== ROHU_010207 Aflatoxin B1 aldehyde reductase member 4-like protein in Labeo rohita [A0A498LVN3] ==

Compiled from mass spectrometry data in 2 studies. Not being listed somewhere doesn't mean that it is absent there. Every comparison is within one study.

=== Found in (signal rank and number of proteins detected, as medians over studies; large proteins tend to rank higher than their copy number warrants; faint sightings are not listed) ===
* kidney | #280 of 820 (1 study)
* kidney (Labeo rohita with Edwardsiella tarda) | #440 of 660 (1 study)
* intestine | #1100 of 2000 (1 study)